Protein content of human OV231 ovarian cancer cells treated with DMSO vehicle (rows 1–422 of 7182)

OV231 is a human high-grade serous ovarian cancer cell line. These cells were exposed only to the DMSO vehicle for 24 hours as controls for treatment with the fungal metabolite wheldone. Whole cell pellets were sonicated in PBS and the extracted proteins were measured by label-free mass spectrometry.

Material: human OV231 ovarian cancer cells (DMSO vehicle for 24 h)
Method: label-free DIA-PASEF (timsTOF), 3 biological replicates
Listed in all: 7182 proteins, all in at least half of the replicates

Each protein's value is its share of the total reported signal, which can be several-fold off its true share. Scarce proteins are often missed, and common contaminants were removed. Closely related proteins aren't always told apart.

| Rank | Gene | Abundance (ppm) |
| --- | --- | --- |
| 1 | H4C1 | 17000 |
| 2 | VIM | 16000 |
| 3 | HSPE1 | 12000 |
| 4 | SLC25A5 | 7100 |
| 5 | HNRNPA1 | 6500 |
| 6 | HNRNPC | 5600 |
| 7 | HNRNPU | 5100 |
| 8 | ANXA1 | 5000 |
| 9 | H2BC4 | 4500 |
| 10 | PRDX3 | 4000 |
| 11 | HNRNPA3 | 3800 |
| 12 | RPS27A | 3700 |
| 13 | P4HB | 3700 |
| 14 | HNRNPA2B1 | 3600 |
| 15 | PPIB | 3500 |
| 16 | H2AC21 | 3400 |
| 17 | H1-4 | 3300 |
| 18 | ACTG1 | 3300 |
| 19 | TSPO | 3200 |
| 20 | LRRC59 | 3100 |
| 21 | HNRNPD | 3000 |
| 22 | H2BC20P/H2BC19P | 3000 |
| 23 | HMOX1 | 2900 |
| 24 | HSPA5 | 2900 |
| 25 | ATP5F1B | 2900 |
| 26 | VDAC1 | 2800 |
| 27 | SSR4 | 2800 |
| 28 | HSPD1 | 2800 |
| 29 | FBL | 2800 |
| 30 | TUBA1C | 2700 |
| 31 | RPN1 | 2700 |
| 32 | ITGB1 | 2600 |
| 33 | CYB5B | 2600 |
| 34 | HNRNPH1 | 2600 |
| 35 | ATP5F1A | 2600 |
| 36 | TUFM | 2600 |
| 37 | HNRNPL | 2600 |
| 38 | PTBP1 | 2600 |
| 39 | HSPA8 | 2500 |
| 40 | H2AC20/H2AC18 | 2500 |
| 41 | SRSF3 | 2400 |
| 42 | HNRNPK | 2400 |
| 43 | RPS12 | 2400 |
| 44 | RPS7 | 2300 |
| 45 | RPL8 | 2200 |
| 46 | SERPINH1 | 2200 |
| 47 | SRSF7 | 2200 |
| 48 | RPL23 | 2100 |
| 49 | HSP90B1 | 2100 |
| 50 | RPS18 | 2100 |
| 51 | HNRNPH3 | 2100 |
| 52 | RPS9 | 2100 |
| 53 | MRTO4 | 2100 |
| 54 | HSPA9 | 2000 |
| 55 | PSIP1 | 2000 |
| 56 | EEF1A1 | 2000 |
| 57 | UQCRC1 | 2000 |
| 58 | PHB2 | 2000 |
| 59 | HNRNPAB | 2000 |
| 60 | RPL4 | 2000 |
| 61 | CALR | 2000 |
| 62 | DDX39B | 1900 |
| 63 | RPS5 | 1900 |
| 64 | DHX9 | 1900 |
| 65 | SLC25A6 | 1900 |
| 66 | COX5B | 1800 |
| 67 | UQCRC2 | 1800 |
| 68 | MDH2 | 1800 |
| 69 | PDIA3 | 1800 |
| 70 | H2AZ1/H2AZ2 | 1800 |
| 71 | RPL27 | 1700 |
| 72 | RPS8 | 1700 |
| 73 | ATP5F1C | 1700 |
| 74 | VAPA | 1700 |
| 75 | ANXA5 | 1700 |
| 76 | NCL | 1700 |
| 77 | PGRMC1 | 1700 |
| 78 | RPL15 | 1600 |
| 79 | RPS15A | 1600 |
| 80 | NPM1 | 1600 |
| 81 | PPIA | 1600 |
| 82 | HSP90AB1 | 1600 |
| 83 | SLC25A3 | 1600 |
| 84 | SRSF1 | 1600 |
| 85 | SFPQ | 1600 |
| 86 | SNRPG | 1600 |
| 87 | PDIA6 | 1600 |
| 88 | VDAC2 | 1600 |
| 89 | RTN4 | 1600 |
| 90 | SYNCRIP | 1600 |
| 91 | LGALS1 | 1500 |
| 92 | DDX5 | 1500 |
| 93 | PRDX1 | 1500 |
| 94 | RPL30 | 1500 |
| 95 | RSL1D1 | 1500 |
| 96 | ATP5MF | 1500 |
| 97 | RPS13 | 1500 |
| 98 | ANXA2 | 1500 |
| 99 | KHDRBS1 | 1500 |
| 100 | RAN | 1400 |
| 101 | RPL14 | 1400 |
| 102 | RPL12 | 1400 |
| 103 | PDIA4 | 1400 |
| 104 | PABPC1 | 1400 |
| 105 | GNB2 | 1400 |
| 106 | VDAC3 | 1400 |
| 107 | HSP90AA1 | 1400 |
| 108 | ALYREF | 1400 |
| 109 | DDX3X | 1400 |
| 110 | COX4I1 | 1400 |
| 111 | H3C15 | 1400 |
| 112 | LRPPRC | 1400 |
| 113 | RPL7A | 1400 |
| 114 | RPL32 | 1300 |
| 115 | H3-7 | 1300 |
| 116 | HNRNPA0 | 1300 |
| 117 | TXNDC5 | 1300 |
| 118 | ILF3 | 1300 |
| 119 | ALDH1A1 | 1300 |
| 120 | CANX | 1300 |
| 121 | MAGOHB | 1300 |
| 122 | GAR1 | 1300 |
| 123 | H1-5 | 1300 |
| 124 | SLC25A4 | 1300 |
| 125 | RPL18A | 1300 |
| 126 | LMNB1 | 1300 |
| 127 | OAT | 1300 |
| 128 | ALDOA | 1300 |
| 129 | SNRPB | 1300 |
| 130 | TUBB | 1300 |
| 131 | SRSF9 | 1200 |
| 132 | HSPA2 | 1200 |
| 133 | RBMX | 1200 |
| 134 | SHMT2 | 1200 |
| 135 | SOAT1 | 1200 |
| 136 | RPS10 | 1200 |
| 137 | PARP1 | 1200 |
| 138 | MATR3 | 1200 |
| 139 | C1QBP | 1200 |
| 140 | MACROH2A1 | 1200 |
| 141 | NME1 | 1200 |
| 142 | RCC1 | 1200 |
| 143 | EIF4A3 | 1200 |
| 144 | HNRNPDL | 1200 |
| 145 | SPCS2 | 1200 |
| 146 | BANF1 | 1200 |
| 147 | ATP5IF1 | 1100 |
| 148 | GANAB | 1100 |
| 149 | GAPDH | 1100 |
| 150 | MACROH2A2 | 1100 |
| 151 | PKM | 1100 |
| 152 | RPS11 | 1100 |
| 153 | RAB1B | 1100 |
| 154 | CYB5R3 | 1100 |
| 155 | CYC1 | 1100 |
| 156 | XRCC6 | 1100 |
| 157 | HADHB | 1100 |
| 158 | DDOST | 1100 |
| 159 | ALDH3A2 | 1100 |
| 160 | SOD2 | 1100 |
| 161 | NDUFS8 | 1100 |
| 162 | TMED9 | 1100 |
| 163 | P3H1 | 1100 |
| 164 | RPS20 | 1100 |
| 165 | HNRNPUL2 | 1100 |
| 166 | LMNA | 1000 |
| 167 | RAB11B | 1000 |
| 168 | ATP1A1 | 1000 |
| 169 | NDUFA13 | 1000 |
| 170 | PRDX5 | 1000 |
| 171 | PHB1 | 1000 |
| 172 | FUS | 1000 |
| 173 | RAB7A | 1000 |
| 174 | DDX21 | 1000 |
| 175 | RPL17 | 1000 |
| 176 | CFL1 | 1000 |
| 177 | RPL7 | 1000 |
| 178 | RPL6 | 1000 |
| 179 | NONO | 1000 |
| 180 | MTCH2 | 1000 |
| 181 | SF3B1 | 1000 |
| 182 | ATP5F1E/ATP5F1EP2 | 990 |
| 183 | NDUFS3 | 990 |
| 184 | RAB2A | 980 |
| 185 | BCLAF1 | 980 |
| 186 | CLTC | 980 |
| 187 | DLD | 980 |
| 188 | RPS3A | 980 |
| 189 | PRPF19 | 980 |
| 190 | SFXN1 | 950 |
| 191 | EMG1 | 950 |
| 192 | ATAD3A | 950 |
| 193 | ELAVL1 | 930 |
| 194 | SNRNP70 | 920 |
| 195 | NQO1 | 920 |
| 196 | SCP2 | 920 |
| 197 | CPNE3 | 920 |
| 198 | RPL21 | 910 |
| 199 | TRA2B | 900 |
| 200 | RACK1 | 900 |
| 201 | BLTP3A | 900 |
| 202 | SRSF4 | 900 |
| 203 | TFRC | 890 |
| 204 | STOML2 | 890 |
| 205 | NDUFA9 | 890 |
| 206 | LDHB | 890 |
| 207 | BAZ1B | 890 |
| 208 | COX5A | 890 |
| 209 | HNRNPM | 870 |
| 210 | NIN | 870 |
| 211 | SLIRP | 870 |
| 212 | EIF6 | 870 |
| 213 | MLEC | 860 |
| 214 | RPL38 | 860 |
| 215 | SSRP1 | 860 |
| 216 | TMED10 | 860 |
| 217 | RPL10A | 850 |
| 218 | LMAN2 | 840 |
| 219 | TPI1 | 840 |
| 220 | ACAT1 | 840 |
| 221 | U2SURP | 830 |
| 222 | ANXA6 | 830 |
| 223 | YBX3 | 830 |
| 224 | PPP1CA | 830 |
| 225 | RCN1 | 820 |
| 226 | RPS4X | 820 |
| 227 | DNAJA1 | 820 |
| 228 | SUPT16H | 820 |
| 229 | HNRNPR | 810 |
| 230 | ESYT1 | 810 |
| 231 | SEC11A | 800 |
| 232 | MIF | 800 |
| 233 | RPN2 | 790 |
| 234 | RPF2 | 790 |
| 235 | THRAP3 | 790 |
| 236 | RBM3 | 780 |
| 237 | MTERF3 | 780 |
| 238 | ERP29 | 780 |
| 239 | RPL35 | 780 |
| 240 | SND1 | 770 |
| 241 | SNRPD3 | 770 |
| 242 | DDX17 | 770 |
| 243 | RAP1B | 770 |
| 244 | U2AF2 | 770 |
| 245 | SNRPE | 770 |
| 246 | FAM162A | 770 |
| 247 | MRPS34 | 760 |
| 248 | RPL13A | 760 |
| 249 | RPL27A | 760 |
| 250 | H2AC4/H2AC25/H2AC6 | 750 |
| 251 | NCOR2 | 750 |
| 252 | RPS16 | 750 |
| 253 | HADHA | 750 |
| 254 | MRPS18B | 750 |
| 255 | PRKCSH | 750 |
| 256 | CRTAP | 750 |
| 257 | SLC3A2 | 740 |
| 258 | FUBP1 | 740 |
| 259 | ITGAV | 730 |
| 260 | RPL3 | 730 |
| 261 | CKAP4 | 720 |
| 262 | KRT19 | 720 |
| 263 | VCP | 720 |
| 264 | TRA2A | 720 |
| 265 | LMNB2 | 720 |
| 266 | BCAP31 | 720 |
| 267 | PLD3 | 710 |
| 268 | COL1A2 | 710 |
| 269 | RPLP2 | 710 |
| 270 | GOT2 | 710 |
| 271 | PRDX6 | 710 |
| 272 | PGK1 | 700 |
| 273 | RPL9 | 700 |
| 274 | SRSF5 | 700 |
| 275 | ACSL3 | 700 |
| 276 | SMARCA5 | 690 |
| 277 | RPL10 | 690 |
| 278 | MOGS | 690 |
| 279 | UQCRQ | 680 |
| 280 | PRPF8 | 680 |
| 281 | CYCS | 680 |
| 282 | TECR | 670 |
| 283 | SF3B3 | 670 |
| 284 | TIMM44 | 670 |
| 285 | LONP1 | 670 |
| 286 | PLOD1 | 670 |
| 287 | KHSRP | 660 |
| 288 | EIF5A | 660 |
| 289 | ENO1 | 660 |
| 290 | TOMM5 | 650 |
| 291 | OBSCN | 650 |
| 292 | PDHB | 650 |
| 293 | ACTA1 | 640 |
| 294 | HSP90AA4P | 640 |
| 295 | TMPO | 640 |
| 296 | FADS2 | 640 |
| 297 | UQCRH | 630 |
| 298 | DDX18 | 630 |
| 299 | PLBD1 | 630 |
| 300 | MRPL19 | 630 |
| 301 | ATP5MK | 630 |
| 302 | ATRIP | 630 |
| 303 | PRDX4 | 630 |
| 304 | HMOX2 | 620 |
| 305 | RPS2 | 620 |
| 306 | FH | 620 |
| 307 | NDUFA4 | 620 |
| 308 | SF3B2 | 620 |
| 309 | RPS23 | 620 |
| 310 | CS | 620 |
| 311 | SNRNP200 | 620 |
| 312 | NDUFAB1 | 610 |
| 313 | RPS27 | 610 |
| 314 | SLC16A1 | 610 |
| 315 | RPS3 | 610 |
| 316 | PDHA1 | 610 |
| 317 | RAB1A | 600 |
| 318 | HSD17B4 | 600 |
| 319 | SDHA | 600 |
| 320 | SNRPD2 | 600 |
| 321 | EPHX1 | 600 |
| 322 | COX20 | 600 |
| 323 | RPSA | 600 |
| 324 | RPL23A | 590 |
| 325 | SLC25A11 | 590 |
| 326 | ABCD3 | 590 |
| 327 | STT3B | 580 |
| 328 | NSDHL | 580 |
| 329 | RBM8A | 580 |
| 330 | RPS28 | 580 |
| 331 | MCM2 | 580 |
| 332 | SLC25A10 | 580 |
| 333 | NOP2 | 580 |
| 334 | ATP5PO | 580 |
| 335 | MRPL11 | 570 |
| 336 | GLUD1 | 570 |
| 337 | MYH9 | 570 |
| 338 | BSG | 570 |
| 339 | RPL35A | 570 |
| 340 | ACIN1 | 570 |
| 341 | PGRMC2 | 570 |
| 342 | HYOU1 | 570 |
| 343 | SAFB2 | 570 |
| 344 | TPM4 | 560 |
| 345 | STIP1 | 560 |
| 346 | RPS25 | 560 |
| 347 | DHCR7 | 560 |
| 348 | AK2 | 560 |
| 349 | IDH3A | 560 |
| 350 | GNAI2 | 560 |
| 351 | MSN | 560 |
| 352 | SPTLC1 | 560 |
| 353 | WDR43 | 560 |
| 354 | VAMP8 | 560 |
| 355 | PRPF40A | 560 |
| 356 | EIF2S3 | 550 |
| 357 | SRSF6 | 550 |
| 358 | SF3A1 | 550 |
| 359 | RBBP7 | 550 |
| 360 | SCD | 550 |
| 361 | RER1 | 550 |
| 362 | RPL5 | 550 |
| 363 | SQSTM1 | 550 |
| 364 | LMAN1 | 550 |
| 365 | PTGES3 | 550 |
| 366 | MCM3 | 540 |
| 367 | RPL24 | 540 |
| 368 | ALDH18A1 | 540 |
| 369 | NACA | 540 |
| 370 | SF3A3 | 540 |
| 371 | GJA1 | 540 |
| 372 | COX6C | 540 |
| 373 | SAMM50 | 530 |
| 374 | MRPL58 | 530 |
| 375 | DYNLL1 | 530 |
| 376 | TRAP1 | 530 |
| 377 | EEF2 | 530 |
| 378 | RPLP1 | 530 |
| 379 | NOMO1 | 530 |
| 380 | RPS14 | 530 |
| 381 | RBM39 | 530 |
| 382 | RPS6 | 520 |
| 383 | COX6B1 | 520 |
| 384 | CDC42 | 520 |
| 385 | HP1BP3 | 520 |
| 386 | MT-ND4 | 520 |
| 387 | ETFA | 520 |
| 388 | PSPC1 | 520 |
| 389 | TOMM22 | 520 |
| 390 | NOLC1 | 510 |
| 391 | PMPCA | 510 |
| 392 | RAB6A | 510 |
| 393 | PABPN1 | 510 |
| 394 | RPL29 | 510 |
| 395 | TIMP1 | 500 |
| 396 | ATP2A2 | 500 |
| 397 | CCDC47 | 500 |
| 398 | TMEM43 | 500 |
| 399 | POR | 500 |
| 400 | RPLP0 | 500 |
| 401 | UQCR10 | 500 |
| 402 | MRPL16 | 490 |
| 403 | AIFM1 | 490 |
| 404 | XRCC5 | 490 |
| 405 | PDCD11 | 490 |
| 406 | MTX2 | 490 |
| 407 | DAD1 | 490 |
| 408 | SLC1A5 | 490 |
| 409 | ILF2 | 480 |
| 410 | ACO2 | 480 |
| 411 | HEXB | 480 |
| 412 | NME2 | 480 |
| 413 | ACADVL | 480 |
| 414 | YWHAE | 480 |
| 415 | FAU | 480 |
| 416 | MRPL45 | 480 |
| 417 | TMX1 | 480 |
| 418 | SAFB | 480 |
| 419 | RPL26 | 470 |
| 420 | GLA | 470 |
| 421 | SERBP1 | 470 |
| 422 | TAF6L | 470 |

Vimentin ranks second, just below histone H4, suggesting a mesenchymal-leaning phenotype for this line. Heme oxygenase 1 and the mitochondrial translocator protein TSPO are also unusually prominent, alongside the usual histones, hnRNPs and ER chaperones.